# VIT_03s0017g01690 – Uncharacterized protein in Vitis vinifera

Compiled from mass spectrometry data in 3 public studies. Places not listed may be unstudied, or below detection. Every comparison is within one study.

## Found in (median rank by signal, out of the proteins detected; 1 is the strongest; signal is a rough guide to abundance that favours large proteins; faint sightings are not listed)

- berry mesocarp [rank 210 of 1400 (1 study)]
- berry skin (Vitis vinifera with Vitis berlandieri with Vitis riparia) [rank 600 of 1000 (1 study)]
- leaf petiole [rank 1800 of 3900 (1 study)]
- leaf petiole (Vitis vinifera with Grapevine red blotch virus) [rank 2100 of 4000 (1 study)]